Title: Proteasome subunit beta (PRE4) in Candida albicans

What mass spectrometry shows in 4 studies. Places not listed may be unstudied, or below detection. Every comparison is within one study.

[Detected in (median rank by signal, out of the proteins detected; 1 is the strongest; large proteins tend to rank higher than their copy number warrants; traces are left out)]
cultured cells: #610 of 3600 (3 studies, 400 to 930)
bone marrow-derived macrophages (Mus musculus with Candida albicans): #3200 of 9300 (1 study)

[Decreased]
Candida albicans SC5314 cells | Spider medium vs YNB minimal medium | 2x (n=4)